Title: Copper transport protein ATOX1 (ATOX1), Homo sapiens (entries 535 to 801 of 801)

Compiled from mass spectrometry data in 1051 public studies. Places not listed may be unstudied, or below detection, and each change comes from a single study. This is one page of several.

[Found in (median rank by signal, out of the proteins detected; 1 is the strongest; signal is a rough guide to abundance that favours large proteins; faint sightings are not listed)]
• KG-1 cells — #2700 of 6000 (1 study)
• cardiac organoids — #2800 of 6600 (1 study)
• T-REx-293 cells — #3000 of 7100 (2 studies, 2400 to 3500)
• CD4+ CAR-T cells — #2500 of 5100 (1 study)
• cerebellum — #2100 of 3500 (4 studies, 1700 to 2500)
• MDA-MB-468 cells — #2900 of 6700 (3 studies, 1300 to 3200)
• adrenal gland — #2800 of 6300 (1 study)
• B cells — #2500 of 4900 (2 studies, 1000 to 4000)
• DAOY cells — #2800 of 5900 (2 studies, 2300 to 3200)
• WaGa cells (Homo sapiens with Merkel cell polyomavirus) — #2300 of 4200 (1 study)
• H4 neuroglioma cells — #2100 of 3500 (1 study)
• Hep3B2.1-7 cells — #2900 of 6600 (1 study)
• nasal mucosa — #2300 of 4000 (1 study)
• naive pluripotent stem cells — #2400 of 4300 (1 study)
• colon organoids — #2500 of 4800 (2 studies, 1300 to 3800)
• cervical squamous cell carcinoma cells — #2900 of 6300 (1 study)
• NT2-D1 cells — #2600 of 5000 (1 study)
• SK-HEP-1 cells — #2200 of 3600 (1 study)
• cardiac fibroblasts — #2300 of 3900 (1 study)
• LS174T cells — #2600 of 4700 (2 studies, 1100 to 4000)
• anterior lens capsule — #2800 of 5500 (1 study)
• renal proximal tubular epithelial cells — #3300 of 7500 (1 study)
• fibroblasts (Homo sapiens with Murine respirovirus) — #3200 of 7300 (1 study)
• Ewing sarcoma cells — #3200 of 7300 (1 study)
• pelvis — #2800 of 5400 (1 study)
• renal proximal tubular epithelial cells (Homo sapiens with BK polyomavirus) — #3300 of 7500 (1 study)
• fibroblasts — #3100 of 6800 (5 studies, 1100 to 3800)
• low-density neutrophils — #2200 of 3200 (1 study)
• 1321N1 cells — #4000 of 11000 (1 study)
• exocrine pancreas — #2900 of 5800 (2 studies, 1600 to 4200)
• A549-hACE2 cells — #3100 of 6700 (1 study)
• colorectal adenoma — #2800 of 5200 (2 studies, 2700 to 2900)
• breast — #2900 of 5900 (3 studies, 760 to 3300)
• C3A cells — #2300 of 3400 (1 study)
• diffuse intrinsic pontine glioma cells — #2400 of 3800 (1 study)
• Huh7 cells (Homo sapiens with SARS coronavirus) — #3100 of 6500 (1 study)
• UPMD2 cells — #2200 of 3200 (1 study)
• right atrial appendage — #2500 of 3900 (1 study)
• tonsil — #2800 of 5000 (1 study)
• hepatocyte-like cells — #2300 of 3300 (1 study)
• CD4+CCR6+ T cells — #2800 of 5000 (1 study)
• kidney cortex — #3100 of 6200 (1 study)
• transplanted colon organoids — #3300 of 6700 (1 study)
• NCI-H929 cells — #3700 of 8500 (1 study)
• VCaP cells — #3200 of 6300 (2 studies, 2900 to 3500)
• mammary epithelial and breast cancer cell lines — #2600 of 4300 (1 study)
• SK-N-BE(2) cells (Homo sapiens with Human alphaherpesvirus 3) — #3000 of 5600 (1 study)
• NCI-H23 cells — #3100 of 6100 (2 studies, 1900 to 4300)
• A549-hACE2 cells (Homo sapiens with Severe acute respiratory syndrome coronavirus 2) — #3400 of 6700 (1 study)
• SW1463 cells — #3800 of 8600 (1 study)
• RS4;11 cells — #3200 of 5800 (1 study)
• tumor pericytes — #3100 of 5600 (1 study)
• NCI-H292 cells — #3300 of 6000 (1 study)
• cortical organoids — #3000 of 4900 (3 studies, 1600 to 3300)
• NCI-H660 cells — #4100 of 9500 (1 study)
• peripheral blood leukemia cells — #3200 of 5600 (1 study)
• intestinal organoid monolayers (Homo sapiens with microbial community) — #3400 of 6300 (1 study)
• cultured cancer cells — #4000 of 8300 (1 study)
• acute myeloid leukemia cells — #2900 of 4300 (1 study)
• RH36 cells — #2900 of 4300 (1 study)
• SET-2 cells — #3500 of 5900 (1 study)
• LS180 cells — #4700 of 11000 (1 study)
• NCI-H1568 cells — #3900 of 7200 (1 study)
• SU.86.86 cells — #4100 of 7900 (1 study)
• pancreatic islets — #3100 of 4700 (3 studies, 680 to 3300)
• KMS-34 cells — #3100 of 4700 (1 study)
• lung adenocarcinoma cells — #3900 of 7100 (2 studies, 3600 to 4100)
• LM2 cells — #3900 of 7100 (1 study)
• mesangial cells — #3900 of 6800 (1 study)
• NALM-6 cells — #4300 of 8100 (1 study)
• testis — #3700 of 5700 (1 study)
• iPSC-derived neuronal cells — #4300 of 7600 (1 study)
• hepatic stellate cells — #3900 of 6400 (1 study)
• iPSC-derived endothelial cells — #4000 of 6700 (1 study)
• pancreatic stroma — #3600 of 5300 (1 study)
• A673 cells — #4000 of 6300 (1 study)
• kidney tubulointerstitium — #4200 of 6800 (1 study)
• metastatic pancreatic ductal adenocarcinoma tumor — #4200 of 7000 (1 study)
• enteroids — #4100 of 6300 (1 study)
• MDA-MB-231-LM2 cells — #3900 of 5600 (1 study)
• liver sinusoidal endothelial cells — #4400 of 6800 (1 study)
• iPSC-derived neural cells — #4800 of 8300 (1 study)
• thoracic aorta — #4500 of 6800 (1 study)
• trophectoderm-like cells — #5100 of 8600 (1 study)
• placenta barrier model — #4600 of 7000 (1 study)
• TEX cells — #4500 of 6800 (1 study)
• TIG-3 cells — #4600 of 6700 (1 study)
• THP-1 macrophages (Homo sapiens with Vaccinia virus) — #4800 of 7200 (1 study)
• iPSC-derived cardiac cells — #4800 of 6800 (1 study)
• KYSE-270 cells — #5500 of 8300 (1 study)

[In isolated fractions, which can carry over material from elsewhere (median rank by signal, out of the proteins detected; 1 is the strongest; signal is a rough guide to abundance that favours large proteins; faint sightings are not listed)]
• SW480 cells, culture medium — #52 of 5100 (1 study)
• hippocampus, lysis buffer extract — #260 of 4300 (1 study)
• IMR-90 cells, soluble fraction — #380 of 7100 (1 study)
• LS1034 cells, culture medium — #380 of 5700 (1 study)
• stomach, ultrafiltrate below 10 kDa — #230 of 1700 (1 study)
• Caco-2 cells, culture medium — #290 of 2000 (1 study)
• breast cancer cell lines, culture medium — #250 of 1500 (1 study)
• circulating angiogenic cells, culture medium — #250 of 1100 (1 study)
• neuroblastoma tumoroids, culture medium — #270 of 1200 (1 study)
• HEK293 cells, culture medium — #410 of 2500 (1 study)
• bone marrow mesenchymal stem cells, culture medium — #250 of 870 (1 study)
• spinal cord, synaptoneurosomes — #740 of 5500 (1 study)
• pancreatic ductal adenocarcinoma cells, secretome — #560 of 3100 (1 study)
• P493-6 cells, membranes — #540 of 2700 (1 study)
• fibroblasts, cytosol — #820 of 6100 (1 study)
• hippocampus, RIPA buffer extract — #690 of 4200 (1 study)
• engineered vascular tissue, soluble extract — #990 of 8100 (1 study)
• pancreatic stellate cells, culture medium — #510 of 2100 (1 study)
• fibroblasts, culture medium — #460 of 1700 (1 study)
• pancreatic cancer cell lines, culture medium — #470 of 1800 (1 study)
• fibroblasts, cytosol (Homo sapiens with Murine respirovirus) — #910 of 5900 (1 study)
• retina, lysis buffer extract — #810 of 4400 (1 study)
• PANC-1 cells, culture medium — #690 of 2800 (1 study)
• bone marrow mesenchymal stromal cells, culture medium — #570 of 1900 (1 study)
• HEK293 cells, cytosol — #800 of 3500 (1 study)
• dental pulp stem cells, culture medium — #650 of 2300 (1 study)
• myotubes, culture medium — #690 of 2500 (1 study)
• neuroblastoma xenograft, plasma membrane — #990 of 4400 (1 study)
• iPSC-derived astrocytes, extracellular vesicles — #970 of 3600 (1 study)
• foreskin fibroblasts, cytoplasm — #1600 of 5900 (1 study)

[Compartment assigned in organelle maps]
• cytosol — U2OS cells, Flp-In 293 cells, HEK293 cells, SGBS adipocytes, SGBS preadipocytes, iNeurons, CFBE41o- cells, A549 cells

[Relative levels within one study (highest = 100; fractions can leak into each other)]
• skin cancer cell lines 100, haematopoietic and lymphoid cancer cell lines 68, pleura cancer cell lines 38, breast cancer cell lines 36, down to biliary tract cancer cell lines 12
• SK-BR-3 cells 100, MCF7 cells 65, BT-549 cells 55, HCC1569 cells 52, down to HCC1954 cells 40
• MDA-MB-157 cells 100, HCC1143 cells 86, SUM149PT cells 79, BT-20 cells 76, down to CAL-51 cells 53
• foreskin fibroblasts 100, induced pluripotent stem cells 29, embryoid bodies 28
• RKO cells 100, HT-29 cells 23, induced pluripotent stem cells 23
• OCI-AML2 cells 100, PLB-985 cells 95, OCI-AML3 cells 77, OCI-AML5 cells 72, down to SET-2 cells 14
• SK-MEL-3 cells 100, G-361 cells 94, SK-MEL-1 cells 75, SH-4 cells 52, down to RPMI-7951 cells 6
• COG-LL-356h cells 100, CCRF-SB cells 97, HPB-ALL cells 86, MN-60 cells 85, down to Kasumi-9 cells 48
• COR-L24 cells 100, TT cells 33, SU.86.86 cells 16, KYSE-270 cells 6
• U2OS cells 100, RPE1 cells 54, HEK293T cells 46, HCT116 cells 45
• SNU-387 cells 100, HuH-1 cells 94, SNU-182 cells 92, HLF cells 83, down to Hep3B cells 33
• SK-MEL-2 cells 100, MCF7 cells 44, SK-MEL-147 cells 43, BLM cells 42, down to K562 cells 12
• U266 cells extracellular vesicles 100, MM.1S cells extracellular vesicles 9, H929 cells extracellular vesicles 4
• SW1990 cells 100, PANC-1 cells 48, Panc 10.05 cells 31, HPAC cells 29, down to AsPC-1 cells 14
• SNU-387 cells 100, HuH-1 cells 94, SNU-182 cells 93, HLF cells 83, down to Hep3B cells 33
• NCI-H1975 cells culture medium 100, NCI-H23 cells culture medium 73, NCI-H1437 cells culture medium 49
• pancreatic stellate cells 100, PANC-1 and stellate cell co-culture 52, PANC-1 cells 48
• KURAMOCHI cells 100, JHOC-5 cells 79, OVSAHO cells 55, ES-2 cells 51, down to IGROV1 cells 22

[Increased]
• human A375 melanoma cells | gemcitabine (20 nM, 24 h) vs untreated | 1.6× (n=3)
• human A673 Ewing sarcoma cells | 3D culture vs 2D adherent culture, control shGFP cells | 1.5× (n=3)
• primary B cells isolated from human peripheral blood and cultured | EBV infection (4 days) vs uninfected | 2× (n=3)
• primary B cells isolated from human peripheral blood and cultured | EBV infection (7 days) vs uninfected | 1.7× (n=3)
• primary B cells isolated from human peripheral blood and cultured | EBV infection (14 days) vs uninfected | 1.7× (n=3)
• primary B cells isolated from human peripheral blood and cultured | EBV infection (28 days) vs uninfected | 1.7× (n=3)
• high-abundance-protein-depleted serum from adult humans | COVID-19 patients vs healthy controls | 1.5× (n=7)
• surgically resected breast tissue from patients with triple-negative breast cancer | triple-negative breast tumor vs matched adjacent non-tumor tissue | 2.2× (n=9)
• human BT-549 breast cancer cells vs human MCF-10A breast epithelial cells | BT-549 triple-negative breast cancer cells vs non-tumorigenic MCF-10A cells | 2.3× (n=9)
• human Calu-3 cells | SARS-CoV-2 infection (24 h) vs mock | 1.9× (n=3)
• engineered cardiac microtissues from human embryonic stem cell-derived cardiomyocytes and fibroblasts | hESC-macrophage engraftment vs no macrophages, day 3 | 3× (n=7)
• engineered cardiac microtissues from human embryonic stem cell-derived cardiomyocytes and fibroblasts | hESC-macrophage engraftment vs no macrophages, day 14 | 2.3× (n=9)
• human cerebral organoids derived from stem cells | day 43 vs day 0 of differentiation | 1.6× (n=4)
• human cerebral organoids derived from stem cells | day 70 vs day 0 of differentiation | 2.5× (n=4)
• human cerebral organoids derived from stem cells | day 120 vs day 0 of differentiation | 2.4× (n=4)
• cortical neurons differentiated from human induced pluripotent stem cells vs neural progenitor cells differentiated from human induced pluripotent stem cells | neurons vs neural progenitor cells | 3× (n=6)
• embryoid bodies differentiated from human HS980 embryonic stem cells vs human HS980 embryonic stem cells | embryoid body differentiation vs undifferentiated stem cells | 1.3× (n=3)
• patient-derived GNS166 glioma stem cells cultured as adherent neural stem cell cultures | 5 µM FRB44 vs untreated | 1.8× (n=4)
• human GSC456 glioblastoma stem cells | YRDC knockdown vs control knockdown, both in high threonine medium | 1.7× (n=4)
• human HCCLM3 hepatocellular carcinoma cells | TGFB1 (10 ng/mL, 48 h) vs untreated | 1.8× (n=3)
• human FreeStyle 293-F (HEK293) suspension cells | AAV5 triple transfection (72 h) vs mock transfection | 1.9× (n=3)
• human HL-60 acute myeloid leukemia cells | venetoclax-azacitidine resistant subline vs parental | 1.7× (n=4)
• human HT29 colorectal cancer cells | PHD2 and GSTP1 double knockout vs control | 1.7× (n=3)
• human hTERT RPE-1 retinal pigment epithelial cells | ionizing radiation-induced senescence vs proliferating cells | 2.1× (n=4)
• proliferative early-passage human IMR90 lung fibroblasts | Inflachromene (5 days) vs untreated | 1.6× (n=3)
• human IMR90 lung fibroblasts | replicative senescence vs proliferative cells | 1.5× (n=4)
• induced hepatocytes differentiated from human iPSCs in culture vs human induced pluripotent stem cells | induced hepatocytes vs iPSCs, both control | 2.4× (n=5)
• human hiPSC-derived Ngn2-induced neurons vs human hiPSCs | Ngn2-induced neurons (18 days) vs hiPSCs | 2.2× (n=2)
• human iPSC-derived NGN2-induced glutamatergic neurons | differentiation time point 10 vs time point 1 | 3.1× (n=2)
• H9 human embryonic stem cells differentiating into induced neurons by NGN2 induction | day 2 vs day 0 of neuronal differentiation | 1.5× (n=2)
• H9 human embryonic stem cells differentiating into induced neurons by NGN2 induction | day 4 vs day 0 of neuronal differentiation | 1.9× (n=2)
• H9 human embryonic stem cells differentiating into induced neurons by NGN2 induction | day 6 vs day 0 of neuronal differentiation | 1.9× (n=2)
• H9 human embryonic stem cells differentiating into induced neurons by NGN2 induction | day 8 vs day 0 of neuronal differentiation | 1.9× (n=2); this study has 2 more such comparisons
• human iPSC-derived cells carrying doxycycline-inducible NGN2, cultured feeder-free | day 7 of neuronal induction vs undifferentiated iPSCs | 1.7× (n=3)
• human induced pluripotent stem cells differentiated into keratinocytes in culture | day 17 of differentiation vs day 0 | 3.2× (n=5)
• macrophages differentiated from human induced pluripotent stem cells | IFNγ plus LPS (48 h) vs untreated | 2× (n=3)
• human Ff-I01 iPSCs differentiated into hepatocyte-like cells in 2D culture | day 21 of differentiation vs day 0 iPSCs | 2.1× (n=3)
• human jejunal enteroids derived from adult stem cells | apical-out suspension culture vs Matrigel culture, both in differentiation medium for 6 days | 2.8× (n=4)
• liver tissue from patients with hepatocellular carcinoma | hepatocellular carcinoma tumor vs adjacent non-tumor tissue | 1.8× (n=124)
• liver tissue of hepatocellular carcinoma patients | hepatocellular carcinoma tumor vs matched adjacent non-tumor tissue | 1.6× (n=8)
• human LNCaP prostate cancer cells vs human RWPE-1 benign prostate epithelial cells | LNCaP prostate cancer cells vs benign RWPE-1 cells, both in MEM | 2.4× (n=3)
• surgically resected lung tissue from lung adenocarcinoma patients | lung adenocarcinoma vs matched adjacent normal lung | 3.7× (n=22)
• monocyte-derived myeloid cells from healthy human blood donors vs monocytes from healthy human blood donors | M1 macrophages vs monocytes | 7.6× (n=3)
• monocyte-derived myeloid cells from healthy human blood donors vs monocytes from healthy human blood donors | M2 macrophages vs monocytes | 8.5× (n=3)
• human MCF7 breast cancer cells | tamoxifen-resistant (TAMR) cells with 4-hydroxytamoxifen vs parental cells in normal medium | 1.6× (n=3)
• human MDA-MB-231 breast cancer cells | palbociclib (7 days) vs DMSO, in serum-containing medium | 1.5× (n=2)
• human MDA-MB-231 breast cancer cells | palbociclib (7 days) vs DMSO, serum-free medium for the last 24 h | 1.5× (n=3)
• serum-free culture medium of human MDA-MB-231 breast cancer cells | palbociclib (7 days) vs DMSO | 2× (n=3)
• human MDA-MB-231 breast cancer cells vs human MCF-10A breast epithelial cells | MDA-MB-231 triple-negative breast cancer cells vs non-tumorigenic MCF-10A cells | 1.8× (n=9)
• human high-grade serous ovarian cancer cells | MEK inhibitor (72 h) vs DMSO | 1.8× (n=3)
• human PANC-1 pancreatic cancer cells | RMC-7977 (168 h) vs DMSO | 1.6× (n=3)
• in vitro differentiated human SGBS adipocytes | 10 µM TBBPS vs DMSO (8 days) | 1.8× (n=4)
• human SH-SY5Y neuroblastoma cells | differentiated vs undifferentiated, wild type | 1.6× (n=3)
• human SK-MEL-239 BRAF V600E melanoma cells | KSR1 knockout vs parental | 1.9× (n=3)
• post-mortem middle temporal lobe grey matter from human donors | early-onset Alzheimer's disease vs age-matched cognitively unimpaired younger controls | 2.3× (n=11)
• PMA-differentiated human THP-1 macrophages | LPS + IFNγ (48 h) vs PBS control | 2× (n=4)
• extracellular vesicles from human U266 multiple myeloma cells vs extracellular vesicles from human MM.1s multiple myeloma cells | U266 EVs vs MM.1s EVs | 7.6× (n=3)
• urine of adult people | CKD stage 5 vs CKD stage 1 | 2.9× (n=9)

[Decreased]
• human 22Rv1 prostate cancer cells | PeS-9 (4 µM, 4 h) vs DMSO vehicle | 1.7× (n=3)
• human 22Rv1 prostate cancer cells | PeS-9 (4 µM, 48 h) vs DMSO vehicle | 1.6× (n=3)
• primary human brain astrocytes cultured from healthy cortical tissue | HIV-1 and SARS-CoV-2 co-infection vs mock | 1.4× (n=3)
• cultured human cells | STM METTL3 inhibitor vs DMSO | 1.5× (n=4)
• primary normal human epidermal keratinocytes (NHEK) expanded in culture | UVA irradiation (7 days) vs unirradiated | quantified only in control 7 d (n=3)
• human HEK293 cells | MRPS27 knockout vs wild type | 2.2× (n=4)
• human HEK293 wild-type cells | hypoxia (1% O2, 1 week) vs normoxia (21% O2) | 1.5× (n=3)
• human HEK293T cells | NDUFB10 knockout vs wild type | 1.5× (n=3)
• human HEK293T cells | ATP5PD knockout vs wild type | 1.6× (n=3)
• human HEK293T cells | MG132 vs DMSO in complete medium | 2.1× (n=4)
• human HEK293T cells | MG132 vs DMSO in cysteine-free medium | 2.6× (n=4)
• 3D spheroids of primary human hepatocytes | serum-free substitute vs fetal bovine serum at seeding, 1 week culture | 1.7× (n=4)
• human HepG2 cells | simvastatin (25 µM, 48 h) vs vehicle control | 2.6× (n=3, technical repeats)
• human HFFF-TERT fibroblasts | MG132 (from 2 h after infection) vs no MG132, in vaccinia virus infection at 12 h | 1.7× (n=3)
• human HMC3 microglial cells | Torin2 (24 h) vs DMSO | 1.6× (n=3)
• day-12 induced neurons derived from human H9 embryonic stem cells | ATG12 knockout vs wild type | 1.8× (n=3)
• human induced pluripotent stem cells 201B7 vs human dermal fibroblasts HDF1388 in culture | iPSC 201B7 vs parental dermal fibroblasts | 3.8× (n=3)
• infrarenal abdominal aorta tissue from human adults | aneurysm tissue without thrombus vs control aorta | 1.7× (n=5)
• small extracellular vesicles from the supernatant of human iPSC-derived astrocytes | JC polyomavirus infection (day 21) vs mock infection | 1.8× (n=4)
• small extracellular vesicles from the supernatant of human iPSC-derived astrocytes | JC polyomavirus infection (day 28) vs mock infection | 1.7× (n=4)
• human iPSC-derived (KOLF2.1J) neurons differentiated for 21 days | HSV-1 (MOI 1, 5 days) vs mock infection | 2.1× (n=3)
• human Ff-I01 iPSCs differentiated into hepatocyte-like cells in 2D culture | day 7 of differentiation vs day 0 iPSCs | 2.9× (n=3)
• human Ff-I01 iPSCs differentiated into hepatocyte-like cells in 2D culture | day 9 of differentiation vs day 0 iPSCs | 1.9× (n=3)
• human K029A melanoma cells | chronic BRAF-inhibitor resistant vs parental, both DMSO-treated | 5.6× (n=3)
• human K562 cells stably transduced with a lentiviral vector | LIN28A overexpression vs empty vector | 1.4× (n=3)
• iPSC-derived kidney organoids at day 20 of differentiation | hypoxia (1% O2, 48 h) vs normoxia at day 20 | 2× (n=4)
• cytosolic fraction of human MB135 myoblasts with inducible PABPN1 Ala16 | doxycycline-induced expanded PABPN1 (Ala16) vs vehicle | 1.6× (n=3)
• human MCF7 breast cancer cells | co-culture with MDA-MB-231 cells (24 h, Transwell) vs culture alone | 1.7× (n=3)
• human MCF-7 breast cancer cells FACS-sorted from 3D spheroids | co-culture with neural progenitor cells vs spheroids alone | 2.8× (n=4)
• human MDA-MB-231 breast cancer cells | BMH-21 (18 h) vs untreated | 1.5× (n=5)
• human MOLM-14 acute myeloid leukemia cells | 100 nM crenolanib vs DMSO control | 1.3× (n=3)
• human PaTu-8902 pancreatic cancer cells | 5 uM brequinar (24 h) vs DMSO | 1.6× (n=3)
• human PC3 cells | compound T (48 h) vs DMSO | 1.6× (n=3)
• human ReNcell neural stem cells differentiated into neurons | day 8 vs day 0 of neuronal induction, 3D culture | 1.6× (n=2)
• human ReNcell neural stem cells differentiated into neurons | day 18 vs day 0 of neuronal induction, 3D culture | 1.8× (n=2)
• full-thickness skin biopsies from leg wounds of healthy older adults | 2 days after wounding vs 1 day after wounding | 1.4× (n=14)
• human SW1222 colorectal cancer cells | acidic pH 6.4 vs pH 7.4, both in hypoxia | 2.5× (n=3)
• human SW620 colorectal adenocarcinoma cells vs human SW480 colorectal adenocarcinoma cells | SW620 vs SW480 cells | 1.4× (n=3)
• PMA-differentiated human THP-1 macrophages | MVA infection (12 h) vs mock-infected (12 h) | 1.3× (n=2)
• human U-2 OS osteosarcoma cells | CPSF6 knockdown vs non-silencing control, both at 39 °C | 1.7× (n=4)

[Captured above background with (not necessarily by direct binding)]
• human cerebrospinal fluid peptides in the flow-through of mixed-mode anion exchange glycopeptide enrichment | nanoparticle set B enrichment vs no nanoparticles | quantified only in Nanoparticle B (n=2)
• GFP-Trap pull-downs from human HEK-293 T-REx Flp-In cells | GFP-METTL9 pull-down vs GFP alone | 4.4× (n=3)
• APEX2 proximity-labelling streptavidin pull-downs from human HEK293 Flp-In T-REx cells | APEX2-ULK1 vs APEX2 alone, both with FIP200 siRNA | 6.3× (n=3)
• streptavidin pull-downs from human cells with doxycycline-induced NRAS Q61R expression after 14 days of senescence induction | 673A-MA probe pull-down vs DMSO no-probe control | 6.5× (n=4)
• primary high-grade serous ovarian cancer cells derived from patient ascites and cultured ex vivo | 3D spheres enriched for cancer stem cells vs adherent 2D culture | 1.9× (n=10)
• anti-GFP pull-downs from human U2OS cells | GFP-VPS4a pull-down vs GFP control pull-down | quantified only in VPS4a bait (n=3)

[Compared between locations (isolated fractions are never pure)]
• Homo sapiens | embryonal carcinoma cells vs foreskin fibroblasts | 1.8× lower (n=3)
• extracellular vesicles isolated by density gradient from postmortem brain tissue of individuals with Alzheimer's disease | density fraction 4 (endo-lysosomal-enriched EVs) vs fraction 1 (plasma membrane-enriched EVs) | 2.6× lower (n=8)
• extracellular vesicles isolated by density gradient from postmortem brain tissue of individuals with Alzheimer's disease | density fraction 7 (mitochondria-enriched EVs) vs fraction 4 (endo-lysosomal-enriched EVs) | 2.5× lower (n=8)
• extracellular vesicles isolated by density gradient from postmortem brain tissue of individuals with Alzheimer's disease | density fraction 8 vs fraction 1 | 15× lower (n=5)
• archival FFPE triple-negative breast cancer tissue, laser-microdissected cellular neighborhoods | immune-enriched vs tumor-enriched cellular neighborhood | 1.6× higher (n=4)
• Homo sapiens CD4+ T cells | nucleus vs cytosol, resting cells | 5× lower (n=3)
• Homo sapiens CD4+ T cells | membrane/organelle fraction vs cytosol, resting cells | 3.4× lower (n=3)
• cortical brain tissue of healthy adult humans | isolated cerebral vessels vs bulk cortical tissue | 11× lower (n=4)
• Homo sapiens | embryonic stem cells vs foreskin fibroblasts | 2.1× lower (n=3)
• Homo sapiens | fibroblasts vs iPSCs | 3.4× higher (n=3)
• Homo sapiens | foreskin fibroblasts vs H9 embryonic stem cells | 1.4× higher (n=3)
• Homo sapiens | foreskin fibroblasts vs HS980 embryonic stem cells | 1.5× higher (n=3)
• Homo sapiens | immortalized HCMEC/D3 cells vs primary HBMVEC | 1.7× lower (n=3)
• Homo sapiens | KURAMOCHI vs OVSAHO cells | 1.8× higher (n=6)
• Homo sapiens | KURAMOCHI vs NIHOVCAR3 cells | 3.8× higher (n=6)
• Homo sapiens | KURAMOCHI vs CAOV3 cells | 2.3× higher (n=6)
• Homo sapiens | hSYN1::dTomato+ neurons vs SOX2::EGFP+ progenitors at day 40 | 1.6× higher (n=3)
• Homo sapiens | ductal organoids vs exocrine tissue | 2.6× lower (n=2)
• Homo sapiens | islets vs exocrine tissue, non-pregnant | 1.5× higher (n=6)
• Homo sapiens | RKO cells vs iPSCs | 4.4× higher (n=3)
• Homo sapiens | skull vs pelvis | 1.5× higher (n=15)

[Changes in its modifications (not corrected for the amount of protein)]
• K38 acetylation (O00244): human HAP1 cells | HDAC3 knockout with catalytically inactive HDAC3 vs wild type | 1.7× lower (n=3)
• K60 acetylation (O00244): human JJN3 multiple myeloma cells | KANSL2 knockout vs wild type | 1.7× higher (n=4)
• T50 phosphorylation (O00244): human cardiac myocytes (HCM) in culture | 10% serum (10 min) vs untreated | 2.8× lower (n=4)